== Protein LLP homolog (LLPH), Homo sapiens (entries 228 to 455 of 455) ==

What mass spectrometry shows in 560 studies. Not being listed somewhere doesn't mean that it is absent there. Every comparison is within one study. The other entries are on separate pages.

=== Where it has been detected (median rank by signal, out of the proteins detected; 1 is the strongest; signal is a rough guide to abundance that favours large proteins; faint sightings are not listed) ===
  MDA-MB-468 cells — rank 4100 of 8800 (2 studies, 3600 to 4600)
  colorectal tumor — rank 2800 of 4000 (1 study)
  blood outgrowth endothelial cells — rank 4100 of 8300 (1 study)
  A549-ACE2 cells — rank 3400 of 5700 (2 studies, 2900 to 3800)
  UM-UC-3 cells — rank 3200 of 5200 (1 study)
  HPAC cells — rank 3500 of 6100 (1 study)
  oral squamous cell carcinoma — rank 3000 of 4600 (1 study)
  SU.86.86 cells — rank 4000 of 7900 (1 study)
  OVCAR-8 cells — rank 3600 of 6300 (2 studies, 3100 to 4100)
  TIG-3 cells — rank 3700 of 6700 (1 study)
  WM239A cells — rank 3900 of 7200 (1 study)
  KMS-34 cells — rank 3100 of 4700 (1 study)
  umbilical vein endothelial cells — rank 3600 of 6200 (2 studies, 3300 to 3900)
  HCCLM3 cells — rank 3500 of 5800 (1 study)
  NCI-H1568 cells — rank 3900 of 7200 (1 study)
  22Rv1 cells — rank 3600 of 6000 (5 studies, 2000 to 4400)
  leukemic stem/progenitor cells — rank 4100 of 7800 (1 study)
  SNU-423 cells — rank 3800 of 6600 (1 study)
  articular chondrocytes — rank 4000 of 7200 (1 study)
  PLB-985 cells — rank 3600 of 5900 (1 study)
  cultured cancer cells — rank 4200 of 8300 (1 study)
  IGROV1 cells — rank 3300 of 5200 (1 study)
  pericytes (Homo sapiens with Severe acute respiratory syndrome coronavirus 2) — rank 3800 of 6500 (1 study)
  OVSAHO cells — rank 3300 of 5000 (1 study)
  OCI-AML5 cells — rank 3600 of 5900 (1 study)
  mesenchymal stem cells — rank 4000 of 7200 (2 studies, 3300 to 4700)
  JeKo-1 cells — rank 3500 of 5500 (1 study)
  colon organoids — rank 4100 of 7500 (1 study)
  N/TERT keratinocytes — rank 3200 of 4700 (1 study)
  HFFF-TERT fibroblasts (Homo sapiens with Human betaherpesvirus 5) — rank 4200 of 7800 (1 study)
  cardiac endothelial cells — rank 4400 of 8400 (1 study)
  U1 cells (Homo sapiens with Human immunodeficiency virus 1) — rank 3900 of 6400 (1 study)
  K029A cells — rank 3900 of 6600 (1 study)
  stem cell-derived cerebral organoids — rank 3600 of 5600 (1 study)
  fibroblasts (Homo sapiens with human cytomegalovirus) — rank 3900 of 6600 (1 study)
  prostate cancer organoids — rank 4100 of 7100 (1 study)
  MEL202 R625G-DEG cells — rank 4300 of 7900 (1 study)
  melanoma cells — rank 4200 of 7400 (1 study)
  cancer cell lines — rank 4200 of 7300 (1 study)
  GAMG cells — rank 4100 of 7000 (2 studies, 3900 to 4400)
  PNT1A cells — rank 3600 of 5300 (1 study)
  metastatic pancreatic ductal adenocarcinoma tumor — rank 4200 of 7000 (1 study)
  endothelial colony forming cells — rank 4600 of 8300 (1 study)
  pericytes (Homo sapiens with Human immunodeficiency virus 1 with Severe acute respiratory syndrome coronavirus 2) — rank 4000 of 6500 (1 study)
  induced hepatocytes — rank 3800 of 5900 (1 study)
  osteoblasts — rank 4200 of 7100 (1 study)
  ML-2 cells — rank 3900 of 5800 (1 study)
  NCI-H929 cells — rank 4700 of 8500 (1 study)
  proximal tubular epithelial cells — rank 4100 of 6400 (1 study)
  TT cells — rank 4600 of 8100 (1 study)
  HEL cells — rank 3800 of 5500 (1 study)
  OCI-Ly1 cells — rank 4600 of 7900 (1 study)
  ovarian tumor — rank 4700 of 8100 (2 studies, 4600 to 4800)
  HFFF-TERT fibroblasts (Homo sapiens with human cytomegalovirus) — rank 4500 of 7300 (1 study)
  HEL92.1.7 cells — rank 4000 of 5800 (1 study)
  luminal progenitor cells — rank 4000 of 5800 (1 study)
  lentoid bodies — rank 4900 of 8700 (1 study)
  NALM-6 cells — rank 4800 of 8100 (1 study)
  embryoid bodies — rank 4500 of 7200 (1 study)
  KG-1 cells — rank 4100 of 6000 (1 study)
  VCaP cells — rank 4500 of 7100 (1 study)
  cervical squamous cell carcinoma cells — rank 4300 of 6300 (1 study)
  cholangiocytes — rank 4600 of 7500 (1 study)
  KG-1a cells — rank 4200 of 6000 (1 study)
  fibroblasts (Homo sapiens with Murine respirovirus) — rank 4600 of 7300 (1 study)
  pericytes — rank 4400 of 6500 (1 study)
  SW1463 cells — rank 5100 of 8600 (1 study)
  A549-hACE2 cells (Homo sapiens with Severe acute respiratory syndrome coronavirus 2) — rank 4500 of 6700 (1 study)
  lung — rank 5200 of 8800 (3 studies, 2300 to 7200)
  iPSC-derived cardiac cells — rank 4600 of 6800 (1 study)
  A549-hACE2 cells — rank 4600 of 6700 (1 study)
  urothelial cells — rank 4900 of 7500 (1 study)
  patient-derived tumoroids — rank 4600 of 6600 (1 study)
  kidney tubular epithelial cells — rank 5500 of 9200 (1 study)
  liver sinusoidal endothelial cells — rank 4700 of 6800 (1 study)
  A-498 cells — rank 4900 of 7400 (1 study)
  iPSC-derived macrophages — rank 4900 of 7200 (2 studies, 3700 to 6100)
  CD34+ hematopoietic stem/progenitor cells — rank 4800 of 7000 (1 study)
  1BR3-hTERT cells — rank 5000 of 7400 (1 study)
  urothelial cells (Homo sapiens with BK polyomavirus) — rank 5000 of 7500 (1 study)
  Merkel cell carcinoma xenograft tumor (Homo sapiens with Mus musculus) — rank 6000 of 11000 (1 study)
  renal proximal tubular epithelial cells (Homo sapiens with BK polyomavirus) — rank 5100 of 7500 (1 study)
  renal proximal tubular epithelial cells — rank 5100 of 7500 (1 study)
  KBM-7 cells — rank 5200 of 7500 (1 study)
  SNU-C5 cells (Homo sapiens with Escherichia coli) — rank 5800 of 9100 (1 study)
  SNU-C5 cells — rank 5500 of 8000 (1 study)
  JJN-3 cells — rank 5800 of 8400 (1 study)

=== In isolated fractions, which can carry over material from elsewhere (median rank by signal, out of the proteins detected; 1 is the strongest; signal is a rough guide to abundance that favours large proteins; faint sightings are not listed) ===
  HCT116 cells, nucleoli — rank 91 of 970 (1 study)
  Huh7 cells, polysomes (Homo sapiens with Zika virus) — rank 100 of 960 (1 study)
  Huh7 cells, polysomes (Homo sapiens with Dengue virus) — rank 100 of 880 (1 study)
  Huh7 cells, polysomes (Homo sapiens with Poliovirus) — rank 130 of 990 (1 study)
  Huh7 cells, polysomes — rank 140 of 990 (1 study)
  SK-N-AS cells, plasma membrane — rank 520 of 4400 (1 study)
  BEAS-2B cells, nucleus — rank 480 of 3600 (1 study)
  HEK293F cells, sucrose cushion pellet — rank 370 of 2000 (1 study)
  HEK293T cells, microsomes — rank 780 of 6400 (1 study)
  NGP cells, plasma membrane — rank 730 of 5500 (1 study)
  RPE1 cells, DNA-protein cross-links — rank 460 of 2200 (1 study)
  foreskin fibroblasts, nucleus — rank 790 of 4500 (1 study)
  Huh7 cells, nucleus — rank 790 of 4200 (1 study)
  U2OS cells, microtubule-enriched residue — rank 730 of 2800 (1 study)
  U2OS cells, chromatin — rank 950 of 4400 (2 studies, 820 to 1100)
  MDA-MB-231 cells, nucleus — rank 1100 of 4600 (1 study)
  HEK293F cells, nucleus — rank 1200 of 5100 (1 study)
  HEK293 cells, chromatin — rank 1200 of 4500 (1 study)
  IMR-90 cells, insoluble fraction — rank 1700 of 7300 (1 study)
  iPSC-derived cardiac fibroblast matrix, decellularized extracellular matrix — rank 1600 of 5700 (1 study)

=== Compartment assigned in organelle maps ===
  nucleus — U2OS cells, NCI-H1975 cells, Flp-In 293 cells, CFBE41o- cells

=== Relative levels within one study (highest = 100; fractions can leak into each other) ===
  HCC1143 cells 100, MCF7 cells 89, T47D cells 71, CAL-51 cells 66, down to HCC1419 cells 41
  RKO cells 100, induced pluripotent stem cells 43, HT-29 cells 22
  SIG-M5 cells 100, PL-21 cells 97, MV4-11 cells 85, OCI-AML5 cells 66, down to HL-60 cells 21
  G-361 cells 100, SK-MEL-3 cells 71, A375 cells 69, SK-MEL-1 cells 66, down to RPMI-7951 cells 41
  KYSE-270 cells 100, SU.86.86 cells 56, TT cells 39, COR-L24 cells 15
  HCT116 cells 100, U2OS cells 52, HEK293T cells 42, RPE1 cells 41
  HuH-1 cells 100, HuH-6 cells 92, HLF cells 87, HepG2 cells 81, down to SNU-387 cells 12
  SK-MEL-147 cells 100, SK-MEL-2 cells 90, BLM cells 84, MCF7 cells 80, down to NCI-H1975 cells 44
  HuH-1 cells 100, Huh-6 cells 91, HLF cells 86, HepG2 cells 80, down to SNU-387 cells 12
  fractions of HEK293T cells: microsomes 100, REEP5-positive ER membrane vesicles 23, whole 20
  fractions of HEK293T cells: microsomes 100, SEC61b-positive ER membrane vesicles 29, whole 24

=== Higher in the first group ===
  gemcitabine (20 nM, 24 h) vs untreated [human A375 melanoma cells]: 2.5x (n=3)
  vemurafenib (24 h) vs untreated [human A375 melanoma cells]: 2.1x (n=3)
  CR-1-31-B (10 nM, 36 h) vs DMSO [BRAF-inhibitor-resistant human A375R melanoma cells selected with PLX4032]: 1.7x (n=4)
  NS1 G184R vs NS1 G184 virus (dsRNA-binding mutant, F103/M106 background) [human A549 cells]: 2.9x (n=6)
  PRDX6 knockdown vs control siRNA [human A549 lung carcinoma cells]: 2.8x (n=3)
  4 Gy ionizing radiation vs unirradiated, both control siRNA [human A549 lung carcinoma cells]: 2.9x (n=3)
  narciclasine (24 h) vs DMSO [human HMC3 microglial cells]: 1.5x (n=3)
  NCGC-6782 (1 µM, 24 h) vs DMSO [human HT-1080 cells]: 1.6x (n=4)
  50 µM mitragynine (24 h) vs DMSO vehicle [human HT-29 colorectal adenocarcinoma cells]: 2.9x (n=5)
  lesional vs non-lesional skin of psoriasis patients [laser-microdissected inner epidermis (excluding stratum corneum) of human skin biopsies]: 2.2x (n=8)
  erdafitinib-resistant vs parental [human JMSU1 bladder cancer cells]: 1.7x (n=3)
  differentiation day 3 (72 h) vs proliferating myoblasts (day -1) [immortalized human KM155C25 skeletal muscle satellite cells]: 1.3x (n=3)
  differentiation day 4 (96 h) vs proliferating myoblasts (day -1) [immortalized human KM155C25 skeletal muscle satellite cells]: 1.7x (n=3)
  TGF-β1 vs untreated [conditioned medium of human LX-2 hepatic stellate cell line]: 1.6x (n=4)
  classical Hodgkin lymphoma cells vs germinal centre B cells [laser-microdissected cells from FFPE lymph node tissue of a patient with composite lymphoma]: quantified only in cHL (n=4, technical repeats)
  stimulation (anti-CD3/CD28, IL-12, IL-18, 18 h) vs IL-2 only [IL-2 expanded human MAIT cells isolated from blood and cultured]: 1.8x (n=4)
  FGF2 (24 h) vs control [human MCF-7 breast cancer cells]: 1.8x (n=3)
  doxycycline-induced CDS2 knockout vs DMSO vehicle [human OMM2.5 uveal melanoma cells expressing Cas9 with a doxycycline-inducible CDS2 sgRNA]: 1.4x (n=3)
  VZV infection (30 h) vs uninfected [human SK-N-BE2 neuroblastoma cells]: 1.7x (n=4)
  TBXT-inhibiting DARPin D4 vs control DARPin E3_5, both with non-targeting sgRNA [human UM-Chor1 chordoma cells expressing Cas9]: 2.2x (n=3)
  TBXT-inhibiting DARPin D4 vs control DARPin E3_5, both with IGFBP3 knockout [human UM-Chor1 chordoma cells expressing Cas9]: 2.2x (n=3)

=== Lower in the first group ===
  22Rv1 prostate cancer cells vs benign RWPE-1 cells, both in MEM [human 22Rv1 prostate cancer cells vs human RWPE-1 benign prostate epithelial cells]: 2.3x (n=3)
  doxycycline-induced EWSR1-FLI1 knockdown vs untreated [human A673 Ewing sarcoma cells with doxycycline-inducible EWSR1-FLI1 shRNA]: 1.6x (n=3)
  osteogenic induction for 14 days vs growth medium (day 0), mock control cells [human ASC/TERT1 adipose-derived mesenchymal stem cells carrying an empty vector]: 2.5x (n=3)
  FBL knockdown vs scrambled control, 96 h [cultured human cells]: 1.3x (n=3)
  embryoid body differentiation vs undifferentiated stem cells [embryoid bodies differentiated from human H9 embryonic stem cells vs human H9 embryonic stem cells]: 1.4x (n=3)
  gefitinib-resistant HCC827/GR vs parental HCC827 [human HCC827 lung adenocarcinoma cells]: 1.7x (n=3)
  heat shock vs control [crude chromatin fraction of human HEK293 cells]: 1.7x (n=3)
  heat shock followed by recovery vs control [crude chromatin fraction of human HEK293 cells]: 1.8x (n=3)
  AAV5 triple transfection (72 h) vs mock transfection [human FreeStyle 293-F (HEK293) suspension cells]: 4.7x (n=3)
  chronic heat stress 39 °C for 4 days vs 37 °C, wild type [human HEK293T cells]: 1.9x (n=3)
  chronic heat stress 39 °C for 4 days vs 37 °C, Hsp90α knockout [human HEK293T cells]: 1.9x (n=3)
  chronic heat stress 39 °C for 4 days vs 37 °C, Hsp90β knockout [human HEK293T cells]: 2.1x (n=3)
  14 days on 2D polystyrene vs day 0 [CD34-positive hematopoietic stem cells from mobilized peripheral blood of healthy donors, expanded in vitro]: 2.3x (n=4)
  14 days on 3D PDMS scaffolds vs day 0 [CD34-positive hematopoietic stem cells from mobilized peripheral blood of healthy donors, expanded in vitro]: 2.1x (n=4)
  miR-940 overexpression vs control pre-miR transfection [human HT-1080 fibrosarcoma cells]: 2.2x (n=4)
  SARS-CoV infection (24 h) vs mock [human Huh7 hepatoma cells]: 2.2x (n=3)
  SARS-CoV infection (48 h) vs mock [human Huh7 hepatoma cells]: 1.8x (n=3)
  Inflachromene (5 days) vs untreated [proliferative early-passage human IMR90 lung fibroblasts]: 1.5x (n=3)
  day 2 vs day 0 of neuronal differentiation [H9 human embryonic stem cells differentiating into induced neurons by NGN2 induction]: 1.4x (n=2)
  day 4 vs day 0 of neuronal differentiation [H9 human embryonic stem cells differentiating into induced neurons by NGN2 induction]: 1.4x (n=2)
  day 6 vs day 0 of neuronal differentiation [H9 human embryonic stem cells differentiating into induced neurons by NGN2 induction]: 1.7x (n=2)
  day 8 vs day 0 of neuronal differentiation [H9 human embryonic stem cells differentiating into induced neurons by NGN2 induction]: 1.9x (n=2); this study has 2 more such comparisons
  day 7 of neuronal induction vs undifferentiated iPSCs [human iPSC-derived cells carrying doxycycline-inducible NGN2, cultured feeder-free]: 4.8x (n=3)
  day 14 of neuronal induction vs undifferentiated iPSCs [human iPSC-derived cells carrying doxycycline-inducible NGN2, cultured feeder-free]: 4.8x (n=3)
  iPSC-derived endothelial cells (day 21) vs undifferentiated iPSCs [human iPSC-derived endothelial cells vs human induced pluripotent stem cells]: 2.2x (n=3)
  day 17 of differentiation vs day 0 [human induced pluripotent stem cells differentiated into keratinocytes in culture]: 2x (n=5)
  day 7 of neuronal differentiation vs undifferentiated iPSCs [human KOLF2.1J iPSCs differentiated into neurons in culture]: 2.1x (n=5)
  day 10 of neuronal differentiation vs undifferentiated iPSCs [human KOLF2.1J iPSCs differentiated into neurons in culture]: 2.8x (n=5)
  day 14 of neuronal differentiation vs undifferentiated iPSCs [human KOLF2.1J iPSCs differentiated into neurons in culture]: 4.8x (n=5)
  day 21 of neuronal differentiation vs undifferentiated iPSCs [human KOLF2.1J iPSCs differentiated into neurons in culture]: 5.6x (n=5)
  day 28 of neuronal differentiation vs undifferentiated iPSCs [human KOLF2.1J iPSCs differentiated into neurons in culture]: 4.7x (n=5)
  PMA vs untreated, in SNORD127-inactivated cells [human K562 cells with SNORD127 gene inactivated]: 1.6x (n=3)
  PMA vs untreated, in SNORD98-inactivated cells [human K562 cells with SNORD98 gene inactivated]: 1.5x (n=4)
  day 15 of differentiation vs day 0, wild type [human LUHMES cells differentiated towards neurons in culture]: 3x (n=3)
  STARD7 shRNA knockdown vs control shRNA [human MCF7 breast cancer cells]: 1.8x (n=3)
  fixed for 24 h (0.3) vs fresh [single human MDA cells]: 2.9x (n=19)
  fixed for 24 h (1) vs fresh [single human MDA cells]: 2.3x (n=19)
  palbociclib (7 days) vs DMSO, in serum-containing medium [human MDA-MB-231 breast cancer cells]: 1.8x (n=2)
  palbociclib (7 days) vs DMSO, serum-free medium for the last 24 h [human MDA-MB-231 breast cancer cells]: 1.7x (n=3)
  100 nM crenolanib vs DMSO control [human MOLM-14 acute myeloid leukemia cells]: 1.3x (n=3)
  day 21 neural stem cells vs day 0 iPSCs [3D neural stem cell spheroids derived from human SBAD2 iPSCs by neural induction vs human SBAD2 induced pluripotent stem cells]: quantified only in hiPSC D0 (n=5)
  PC3 prostate cancer cells vs benign RWPE-1 cells, both in MEM [human PC3 prostate cancer cells vs human RWPE-1 benign prostate epithelial cells]: 2.5x (n=3)
  STAU1 knockdown vs control [human RD embryonal rhabdomyosarcoma cells]: 1.6x (n=3)
  retinoic acid in 10% FBS for 6 days vs undifferentiated [human SH-SY5Y neuroblastoma cells]: 2.5x (n=3)
  retinoic acid then retinoic acid plus TPA in 10% FBS for 6 days vs undifferentiated [human SH-SY5Y neuroblastoma cells]: 2.3x (n=3)
  retinoic acid in 3% FBS for 6 days vs undifferentiated [human SH-SY5Y neuroblastoma cells]: 2.5x (n=3)
  retinoic acid then retinoic acid plus TPA in 3% FBS for 6 days vs undifferentiated [human SH-SY5Y neuroblastoma cells]: 2x (n=3)
  DOT1L inhibitor plus EZH2 inhibitor vs DMSO [human SU-DHL-6 diffuse large B cell lymphoma cells]: 1.6x (n=4)
  oxaliplatin vs untreated, both with OGT knockdown [human SW620 colorectal cancer cells]: 4.7x (n=3)
  PMA-differentiated M0 macrophages vs undifferentiated THP-1 monocytes [PMA-differentiated human THP-1 macrophages vs human THP-1 cells]: 2x (n=3)
  DON vs untreated [human U1 promonocytic cells latently infected with HIV-1]: 2.6x (n=3)
  DON plus prostratin vs untreated [human U1 promonocytic cells latently infected with HIV-1]: 2.8x (n=3)
  temozolomide for 6 days vs untreated [human U251 glioblastoma cells under continuous temozolomide treatment]: 1.8x (n=5)
  DON vs untreated [human U937 promonocytic cells]: 3.4x (n=3)
  DON plus prostratin vs untreated [human U937 promonocytic cells]: 3.1x (n=3)

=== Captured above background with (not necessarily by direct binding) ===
  V5-ATXN1 pull-down vs V5-EGFP pull-down, both after IFNα [anti-V5 pull-downs from human A549 cells expressing doxycycline-induced V5-tagged proteins]: quantified only in ATXN1 IFN (n=2)
  V5-SAMHD1 pull-down vs V5-EGFP pull-down, both after IFNα [anti-V5 pull-downs from human A549 cells expressing doxycycline-induced V5-tagged proteins]: quantified only in SAMHD1 IFN (n=2)
  GFP-ELOF1 pull-down vs GFP alone, after UV [GFP pull-downs from chromatin-enriched fractions of human cells]: quantified only in ELOF1 UV (n=4)
  mutant GFP-ELOF1 pull-down vs GFP alone, after UV [GFP pull-downs from chromatin-enriched fractions of human cells]: quantified only in ELOF1 mutant UV (n=4)
  45S rRNA FISH+ labeling vs control [streptavidin pull-downs of biotinylated proteins from fixed human cultured cells]: quantified only in 45S rRNA FISH+ (n=3)
  NDUFA9 pull-down vs mitochondrial-targeted control, empty vector, DMSO [streptavidin pull-downs of mitochondrial fractions from human cultured cells expressing TurboID (BF) fusions]: 2.1x (n=3)
  ADAR1 p110 wild-type bait vs GFP control bait, no interferon [tagged-bait pull-downs from human Flp-In T-REx 293 cells]: quantified only in p110 WT untreated (n=3)
  ADAR1 p150 wild-type bait vs GFP control bait, no interferon [tagged-bait pull-downs from human Flp-In T-REx 293 cells]: quantified only in p150 WT untreated (n=2)
  ADAR1 p110 wild-type bait vs GFP control bait, interferon treated [tagged-bait pull-downs from human Flp-In T-REx 293 cells]: quantified only in p110 WT IFN (n=3)
  ADAR1 p150 wild-type bait vs GFP control bait, interferon treated [tagged-bait pull-downs from human Flp-In T-REx 293 cells]: quantified only in p150 WT IFN (n=3)
  DDX5 IP vs IgG IP, mock-infected [anti-DDX5 immunoprecipitates from human HCT116 cells]: quantified only in Mock DDX5 (n=2)
  DDX5 IP vs IgG IP, SINV-infected [anti-DDX5 immunoprecipitates from human HCT116 cells]: quantified only in SINV DDX5 (n=3)
  anti-IGF2BP3 pull-down vs control IgG, DMSO vehicle [anti-IGF2BP3 or control IgG immunoprecipitates from human HCT116 cells]: 20x (n=3)
  AMP-Rlig1 pull-down vs bead control, unstressed cells [pull-downs with recombinant AMP-Rlig1 from lysates of human HEK293 Rlig1-knockout cells vs pull-downs with beads alone from lysates of human HEK293 Rlig1-knockout cells]: 11x (n=3)
  K57A-Rlig1 pull-down vs bead control, unstressed cells [pull-downs with recombinant K57A-Rlig1 from lysates of human HEK293 Rlig1-knockout cells vs pull-downs with beads alone from lysates of human HEK293 Rlig1-knockout cells]: 6.2x (n=3)
  ERα pull-down vs IgG, both DMSO-treated [RIME pull-downs from human MCF-7 cells]: quantified only in ER DMSO (n=4)
  His6-Max pull-down vs His6-GFP control pull-down [His6-tagged bait pull-downs on m-IMAC columns from human MCF-7 cell lysate]: 6.4x (n=3, technical repeats)
  Flag-VHL pull-down vs control pull-down [anti-FLAG pull-downs from human RCC4 cells]: quantified only in Flag-VHL (n=3)

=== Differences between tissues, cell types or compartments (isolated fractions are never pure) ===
  nucleus vs cytosol, resting cells [Homo sapiens CD4+ T cells]: 2.9x higher (n=3)
  nucleus vs cytoplasm in mock-infected cells [Homo sapiens cultured cells]: 25x higher (n=4)
  nuclear vs cytoplasmic fraction, mock-infected [Homo sapiens foreskin fibroblasts]: quantified only in Nucleus mock (n=3)
  HCT116 vs HCT15 cells, both with BSA vehicle [Homo sapiens]: 1.8x higher (n=6)
  nuclear fraction vs cytoplasmic fraction [Homo sapiens HEK293F cells]: 8.1x higher (n=4)
  microsomes vs cell lysate [human HEK293T cells expressing cleavable epitope-tagged REEP5]: 4.8x higher (n=3)
  microsomes vs cell lysate [human HEK293T cells expressing cleavable epitope-tagged SEC61b]: 4x higher (n=3)
  HepG2 cells vs PH5CH hepatocytes [Homo sapiens]: 1.9x higher (n=3)
  HLE cells vs PH5CH hepatocytes [Homo sapiens]: 1.7x higher (n=3)
  HT-29 cells vs iPSCs [Homo sapiens]: 1.8x lower (n=3)
  KURAMOCHI vs NIHOVCAR3 cells [Homo sapiens]: 3.4x lower (n=6)
  RKO cells vs iPSCs [Homo sapiens]: 2.3x higher (n=3)

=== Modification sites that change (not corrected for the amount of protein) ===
  K61 acetylation (Q9BRT6): HDAC3 knockout with catalytically inactive HDAC3 vs wild type [human HAP1 cells]: 2x higher (n=3)
  K61 acetylation (Q9BRT6): KANSL2 knockout vs wild type [human JJN3 multiple myeloma cells]: 2.1x lower (n=4)
  K67 acetylation (Q9BRT6): HDAC3 knockout with catalytically inactive HDAC3 vs wild type [human HAP1 cells]: 1.8x higher (n=3)